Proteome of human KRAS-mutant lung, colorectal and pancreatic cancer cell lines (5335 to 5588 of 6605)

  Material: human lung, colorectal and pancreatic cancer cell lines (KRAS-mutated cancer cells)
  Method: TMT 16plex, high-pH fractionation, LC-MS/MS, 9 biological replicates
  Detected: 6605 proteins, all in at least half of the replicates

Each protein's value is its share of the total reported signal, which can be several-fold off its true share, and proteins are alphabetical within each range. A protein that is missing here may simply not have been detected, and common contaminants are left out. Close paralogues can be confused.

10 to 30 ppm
  AASS, Alpha-aminoadipic semialdehyde synthase, mitochondrial [Q9UDR5]
  ABCB8, Mitochondrial potassium channel ATP-binding subunit [Q9NUT2]
  ABHD17B, Alpha/beta hydrolase domain-containing protein 17B [Q5VST6]
  ACOT11, Acyl-coenzyme A thioesterase 11 [Q8WXI4]
  ACTR6, Actin-related protein 6 [Q9GZN1]
  AGO3, Protein argonaute-3 [Q9H9G7]
  AGPAT1, 1-acyl-sn-glycerol-3-phosphate acyltransferase alpha [Q99943]
  AGPAT2, 1-acyl-sn-glycerol-3-phosphate acyltransferase beta [O15120]
  AGPAT3, 1-acyl-sn-glycerol-3-phosphate acyltransferase gamma [Q9NRZ7]
  AK5, Adenylate kinase isoenzyme 5 [Q9Y6K8]
  ALKBH6, Probable RNA/DNA demethylase ALKBH6 [Q3KRA9]
  AMDHD2, N-acetylglucosamine-6-phosphate deacetylase [Q9Y303]
  ANXA9, Annexin A9 [O76027]
  AP4M1, AP-4 complex subunit mu-1 [O00189]
  ARAF, Serine/threonine-protein kinase A-Raf [P10398]
  ARF1, ADP-ribosylation factor 1 [P84077]
  ARG2, Arginase-2, mitochondrial [P78540]
  ARHGEF17, Rho guanine nucleotide exchange factor 17 [Q96PE2]
  ARHGEF28, Rho guanine nucleotide exchange factor 28 [Q8N1W1]
  ARID3A, AT-rich interactive domain-containing protein 3A [Q99856]
  ARID4B, AT-rich interactive domain-containing protein 4B [Q4LE39]
  ARSB, Arylsulfatase B [P15848]
  ASB6, Ankyrin repeat and SOCS box protein 6 [Q9NWX5]
  ASB9, Ankyrin repeat and SOCS box protein 9 [Q96DX5]
  ATG101, Autophagy-related protein 101 [Q9BSB4]
  ATN1, Atrophin-1 [P54259]
  ATP7B, Copper-transporting ATPase 2 [P35670]
  AVL9, Late secretory pathway protein AVL9 homolog [Q8NBF6]
  BLTP2, Bridge-like lipid transfer protein family member 2 [Q14667]
  BORCS6, BLOC-1-related complex subunit 6 [Q96GS4]
  C2orf49, Ashwin [Q9BVC5]
  C2orf69, Mitochondrial protein C2orf69 [Q8N8R5]
  CABIN1, Calcineurin-binding protein cabin-1 [Q9Y6J0]
  CAMKK2, Calcium/calmodulin-dependent protein kinase kinase 2 [Q96RR4]
  CAPN5, Calpain-5 [O15484]
  CARD19, Caspase recruitment domain-containing protein 19 [Q96LW7]
  CBX4, E3 SUMO-protein ligase CBX4 [O00257]
  CCDC9B, Coiled-coil domain-containing protein 9B [Q6ZUT6]
  CCM2, Cerebral cavernous malformations 2 protein [Q9BSQ5]
  CCN1, CCN family member 1 [O00622]
  CCNA2, Cyclin-A2 [P20248]
  CD63, CD63 antigen [P08962]
  CDH3, Cadherin-3 [P22223]
  CDK2AP1, Cyclin-dependent kinase 2-associated protein 1 [O14519]
  CEP135, Centrosomal protein of 135 kDa [Q66GS9]
  CES2, Cocaine esterase [O00748]
  CHAC2, Glutathione-specific gamma-glutamylcyclotransferase 2 [Q8WUX2]
  CHM, Rab proteins geranylgeranyltransferase component A 1 [P24386]
  CHMP4B, Charged multivesicular body protein 4b [Q9H444]
  CHRAC1, Chromatin accessibility complex protein 1 [Q9NRG0]
  CIC, Protein capicua homolog [Q96RK0]
  CKS1B, Cyclin-dependent kinases regulatory subunit 1 [P61024]
  CLASRP, CLK4-associating serine/arginine rich protein [Q8N2M8]
  CLCN7, H(+)/Cl(-) exchange transporter 7 [P51798]
  CLIC3, Chloride intracellular channel protein 3 [O95833]
  CLK3, Dual specificity protein kinase CLK3 [P49761]
  CMTM6, CKLF-like MARVEL transmembrane domain-containing protein 6 [Q9NX76]
  CNOT6L, CCR4-NOT transcription complex subunit 6-like [Q96LI5]
  CNTRL, Centriolin [Q7Z7A1]
  CNTROB, Centrobin [Q8N137]
  COBLL1, Cordon-bleu protein-like 1 [Q53SF7]
  COPZ2, Coatomer subunit zeta-2 [Q9P299]
  CORO2A, Coronin-2A [Q92828]
  CREG1, Protein CREG1 [O75629]
  CTHRC1, Collagen triple helix repeat-containing protein 1 [Q96CG8]
  CUL7, Cullin-7 [Q14999]
  DAXX, Death domain-associated protein 6 [Q9UER7]
  DCBLD2, Discoidin, CUB and LCCL domain-containing protein 2 [Q96PD2]
  DCUN1D3, DCN1-like protein 3 [Q8IWE4]
  DCUN1D4, DCN1-like protein 4 [Q92564]
  DHX34, Probable ATP-dependent RNA helicase DHX34 [Q14147]
  DNAJC5, DnaJ homolog subfamily C member 5 [Q9H3Z4]
  DNM3, Dynamin-3 [Q9UQ16]
  DOP1B, Protein DOP1B [Q9Y3R5]
  DPY19L1, Protein C-mannosyl-transferase DPY19L1 [Q2PZI1]
  DPYD, Dihydropyrimidine dehydrogenase [NADP(+)] [Q12882]
  DVL3, Segment polarity protein dishevelled homolog DVL-3 [Q92997]
  EEF1AKMT2, EEF1A lysine methyltransferase 2 [Q5JPI9]
  EEPD1, Endonuclease/exonuclease/phosphatase family domain-containing protein 1 [Q7L9B9]
  EIPR1, EARP and GARP complex-interacting protein 1 [Q53HC9]
  EPHX2, Bifunctional epoxide hydrolase 2 [P34913]
  EPM2AIP1, EPM2A-interacting protein 1 [Q7L775]
  ERCC6, DNA excision repair protein ERCC-6 [Q03468]
  ERO1B, ERO1-like protein beta [Q86YB8]
  ESRP2, Epithelial splicing regulatory protein 2 [Q9H6T0]
  EVI5L, EVI5-like protein [Q96CN4]
  FAM118B, Protein FAM118B [Q9BPY3]
  FAM210A, Protein FAM210A [Q96ND0]
  FAM234A, Protein FAM234A [Q9H0X4]
  FAS, Tumor necrosis factor receptor superfamily member 6 [P25445]
  FBXL15, F-box/LRR-repeat protein 15 [Q9H469]
  FPGS, Folylpolyglutamate synthase, mitochondrial [Q05932]
  FRMD8, FERM domain-containing protein 8 [Q9BZ67]
  FSD1, Fibronectin type III and SPRY domain-containing protein 1 [Q9BTV5]
  FUNDC1, FUN14 domain-containing protein 1 [Q8IVP5]
  GATB, Glutamyl-tRNA(Gln) amidotransferase subunit B, mitochondrial [O75879]
  GFPT2, Glutamine--fructose-6-phosphate aminotransferase [isomerizing] 2 [O94808]
  GID4, Glucose-induced degradation protein 4 homolog [Q8IVV7]
  GLCE, D-glucuronyl C5-epimerase [O94923]
  GLIPR1, Glioma pathogenesis-related protein 1 [P48060]
  GLIPR2, Golgi-associated plant pathogenesis-related protein 1 [Q9H4G4]
  GMIP, GEM-interacting protein [Q9P107]
  GNPTAB, N-acetylglucosamine-1-phosphotransferase subunits alpha/beta [Q3T906]
  GORAB, RAB6-interacting golgin [Q5T7V8]
  GPR89B, Golgi pH regulator B [P0CG08]
  GPSM1, G-protein-signaling modulator 1 [Q86YR5]
  GRAMD1A, Protein Aster-A [Q96CP6]
  GSTT2B, Glutathione S-transferase theta-2B [P0CG30]
  H1-1, Histone H1.1 [Q02539]
  HDAC7, Histone deacetylase 7 [Q8WUI4]
  HDDC3, Guanosine-3',5'-bis(diphosphate) 3'-pyrophosphohydrolase MESH1 [Q8N4P3]
  HELZ, Probable helicase with zinc finger domain [P42694]
  HKDC1, Hexokinase HKDC1 [Q2TB90]
  HMGN4, High mobility group nucleosome-binding domain-containing protein 4 [O00479]
  HPGD, 15-hydroxyprostaglandin dehydrogenase [NAD(+)] [P15428]
  IFI30, Gamma-interferon-inducible lysosomal thiol reductase [P13284]
  IFRD2, Interferon-related developmental regulator 2 [Q12894]
  IKBKB, Inhibitor of nuclear factor kappa-B kinase subunit beta [O14920]
  IMPA2, Inositol monophosphatase 2 [O14732]
  IRAK4, Interleukin-1 receptor-associated kinase 4 [Q9NWZ3]
  ISCA1, Iron-sulfur cluster assembly 1 homolog, mitochondrial [Q9BUE6]
  ITPRIPL2, Inositol 1,4,5-trisphosphate receptor-interacting protein-like 2 [Q3MIP1]
  IVNS1ABP, Influenza virus NS1A-binding protein [Q9Y6Y0]
  JMJD7, Bifunctional peptidase and (3S)-lysyl hydroxylase JMJD7 [P0C870]
  KCTD3, BTB/POZ domain-containing protein KCTD3 [Q9Y597]
  KDELR1, ER lumen protein-retaining receptor 1 [P24390]
  KIAA0319L, Dyslexia-associated protein KIAA0319-like protein [Q8IZA0]
  KIAA1191, Putative monooxygenase p33MONOX [Q96A73]
  KLHL12, Kelch-like protein 12 [Q53G59]
  KLK6, Kallikrein-6 [Q92876]
  LETMD1, LETM1 domain-containing protein 1 [Q6P1Q0]
  LIN9, Protein lin-9 homolog [Q5TKA1]
  LRATD2, Protein LRATD2 [Q96KN1]
  LRP5, Low-density lipoprotein receptor-related protein 5 [O75197]
  LYRM7, Complex III assembly factor LYRM7 [Q5U5X0]
  MAGEA4, Melanoma-associated antigen 4 [P43358]
  MAPK7, Mitogen-activated protein kinase 7 [Q13164]
  MCM8, DNA helicase MCM8 [Q9UJA3]
  MED6, Mediator of RNA polymerase II transcription subunit 6 [O75586]
  METTL2B, tRNA N(3)-cytidine methyltransferase METTL2B [Q6P1Q9]
  MKNK1, MAP kinase-interacting serine/threonine-protein kinase 1 [Q9BUB5]
  MPZL1, Myelin protein zero-like protein 1 [O95297]
  MRM2, rRNA methyltransferase 2, mitochondrial [Q9UI43]
  MRPL2, Large ribosomal subunit protein uL2m [Q5T653]
  MTFR1L, Mitochondrial fission regulator 1-like [Q9H019]
  MXRA7, Matrix-remodeling-associated protein 7 [P84157]
  MYEF2, Myelin expression factor 2 [Q9P2K5]
  MYO15B, Unconventional myosin-XVB [Q96JP2]
  NAA16, N-alpha-acetyltransferase 16, NatA auxiliary subunit [Q6N069]
  NABP2, SOSS complex subunit B1 [Q9BQ15]
  NADK, NAD kinase [O95544]
  NBEAL2, Neurobeachin-like protein 2 [Q6ZNJ1]
  NEPRO, Nucleolus and neural progenitor protein [Q6NW34]
  NFKBIB, NF-kappa-B inhibitor beta [Q15653]
  NLRP2, NACHT, LRR and PYD domains-containing protein 2 [Q9NX02]
  NOL4L, Nucleolar protein 4-like [Q96MY1]
  NOMO3, BOS complex subunit NOMO3 [P69849]
  NRBF2, Nuclear receptor-binding factor 2 [Q96F24]
  NRP1, Neuropilin-1 [O14786]
  NSMCE2, E3 SUMO-protein ligase NSE2 [Q96MF7]
  OMA1, Metalloendopeptidase OMA1, mitochondrial [Q96E52]
  OTUD5, OTU domain-containing protein 5 [Q96G74]
  PAAF1, Proteasomal ATPase-associated factor 1 [Q9BRP4]
  PABIR2, PABIR family member 2 [Q7Z309]
  PAFAH2, Platelet-activating factor acetylhydrolase 2, cytoplasmic [Q99487]
  PCYOX1L, Prenylcysteine oxidase 1-like [Q8NBM8]
  PDCD2L, Programmed cell death protein 2-like [Q9BRP1]
  PDF, Peptide deformylase, mitochondrial [Q9HBH1]
  PDK1, [Pyruvate dehydrogenase (acetyl-transferring)] kinase isozyme 1, mitochondrial [Q15118]
  PDLIM4, PDZ and LIM domain protein 4 [P50479]
  PECR, Peroxisomal trans-2-enoyl-CoA reductase [Q9BY49]
  PHC3, Polyhomeotic-like protein 3 [Q8NDX5]
  PIP4K2A, Phosphatidylinositol 5-phosphate 4-kinase type-2 alpha [P48426]
  PIP4K2B, Phosphatidylinositol 5-phosphate 4-kinase type-2 beta [P78356]
  PLXNA3, Plexin-A3 [P51805]
  POLR2M, DNA-directed RNA polymerase II subunit GRINL1A, isoforms 4/5 [Q6EEV4]
  POLR3G, DNA-directed RNA polymerase III subunit RPC7 [O15318]
  POM121C, Nuclear envelope pore membrane protein POM 121C [A8CG34]
  POP7, Ribonuclease P protein subunit p20 [O75817]
  PPP1R11, E3 ubiquitin-protein ligase PPP1R11 [O60927]
  PPP1R14A, Protein phosphatase 1 regulatory subunit 14A [Q96A00]
  PPP2R5B, Serine/threonine-protein phosphatase 2A 56 kDa regulatory subunit beta isoform [Q15173]
  PPT2, Lysosomal thioesterase PPT2 [Q9UMR5]
  PRKAR2B, cAMP-dependent protein kinase type II-beta regulatory subunit [P31323]
  PSEN1, Presenilin-1 [P49768]
  PSMC3IP, Homologous-pairing protein 2 homolog [Q9P2W1]
  PUS3, tRNA pseudouridine(38/39) synthase [Q9BZE2]
  PYROXD1, Pyridine nucleotide-disulfide oxidoreductase domain-containing protein 1 [Q8WU10]
  PYURF, Protein preY, mitochondrial [Q96I23]
  QPRT, Nicotinate-nucleotide pyrophosphorylase [carboxylating] [Q15274]
  RAB11B, Ras-related protein Rab-11B [Q15907]
  RAB22A, Ras-related protein Rab-22A [Q9UL26]
  RALGAPB, Ral GTPase-activating protein subunit beta [Q86X10]
  RASSF7, Ras association domain-containing protein 7 [Q02833]
  RBKS, Ribokinase [Q9H477]
  RBM15B, Putative RNA-binding protein 15B [Q8NDT2]
  RBM41, RNA-binding protein 41 [Q96IZ5]
  RIC8B, Chaperone Ric-8B [Q9NVN3]
  RNF149, E3 ubiquitin-protein ligase RNF149 [Q8NC42]
  RNF220, E3 ubiquitin-protein ligase RNF220 [Q5VTB9]
  RPL36AL, Ribosomal protein eL42-like [Q969Q0]
  RPS29, Small ribosomal subunit protein uS14 [P62273]
  RSBN1, Lysine-specific demethylase 9 [Q5VWQ0]
  SDC4, Syndecan-4 [P31431]
  SENP1, Sentrin-specific protease 1 [Q9P0U3]
  SLC6A6, Sodium- and chloride-dependent taurine transporter [P31641]
  SNAP47, Synaptosomal-associated protein 47 [Q5SQN1]
  SNAPC3, snRNA-activating protein complex subunit 3 [Q92966]
  SORL1, Sortilin-related receptor [Q92673]
  SRR, Serine racemase [Q9GZT4]
  SSH1, Protein phosphatase Slingshot homolog 1 [Q8WYL5]
  STARD13, StAR-related lipid transfer protein 13 [Q9Y3M8]
  STRIP2, Striatin-interacting protein 2 [Q9ULQ0]
  SUPT7L, STAGA complex 65 subunit gamma [O94864]
  SYNCRIP, Heterogeneous nuclear ribonucleoprotein Q [O60506]
  TAF6L, TAF6-like RNA polymerase II p300/CBP-associated factor-associated factor 65 kDa subunit 6L [Q9Y6J9]
  TAOK2, Serine/threonine-protein kinase TAO2 [Q9UL54]
  TCEAL5, Transcription elongation factor A protein-like 5 [Q5H9L2]
  TCF20, Transcription factor 20 [Q9UGU0]
  TGFB2, Transforming growth factor beta-2 proprotein [P61812]
  THTPA, Thiamine-triphosphatase [Q9BU02]
  TIMM17A, Mitochondrial import inner membrane translocase subunit Tim17-A [Q99595]
  TIMM17B, Mitochondrial import inner membrane translocase subunit Tim17-B [O60830]
  TLE3, Transducin-like enhancer protein 3 [Q04726]
  TMEM97, Sigma intracellular receptor 2 [Q5BJF2]
  TP53I11, Tumor protein p53-inducible protein 11 [O14683]
  TRAFD1, TRAF-type zinc finger domain-containing protein 1 [O14545]
  TRIQK, Triple QxxK/R motif-containing protein [Q629K1]
  TRPM4, Transient receptor potential cation channel subfamily M member 4 [Q8TD43]
  TSC1, Hamartin [Q92574]
  TTC17, Tetratricopeptide repeat protein 17 [Q96AE7]
  TTF1, Transcription termination factor 1 [Q15361]
  TTYH3, Protein tweety homolog 3 [Q9C0H2]
  TXNDC15, Thioredoxin domain-containing protein 15 [Q96J42]
  TYW3, tRNA wybutosine-synthesizing protein 3 homolog [Q6IPR3]
  UCKL1, Uridine-cytidine kinase-like 1 [Q9NWZ5]
  UIMC1, BRCA1-A complex subunit RAP80 [Q96RL1]
  UMAD1, UBAP1-MVB12-associated (UMA)-domain containing protein 1 [C9J7I0]
  UNG, Uracil-DNA glycosylase [P13051]
  USF1, Upstream stimulatory factor 1 [P22415]
  USP19 [ENST00000417901_LIM2099_DelFS:433]
  VMP1, Vacuole membrane protein 1 [Q96GC9]
  WASF1, Actin-binding protein WASF1 [Q92558]
  WDR45, WD repeat domain phosphoinositide-interacting protein 4 [Q9Y484]
  WDR47, WD repeat-containing protein 47 [O94967]
  WDR91, WD repeat-containing protein 91 [A4D1P6]
  XPO6, Exportin-6 [Q96QU8]
  ZBED1, E3 SUMO-protein ligase ZBED1 [O96006]
  ZBTB10, Zinc finger and BTB domain-containing protein 10 [Q96DT7]
  ZCCHC9, Zinc finger CCHC domain-containing protein 9 [Q8N567]
  ZDHHC20, Palmitoyltransferase ZDHHC20 [Q5W0Z9]
  ZFP42, Zinc finger protein 42 homolog [Q96MM3]
  ZNF503, Zinc finger protein 503 [Q96F45]
  ZNF668, Zinc finger protein 668 [Q96K58]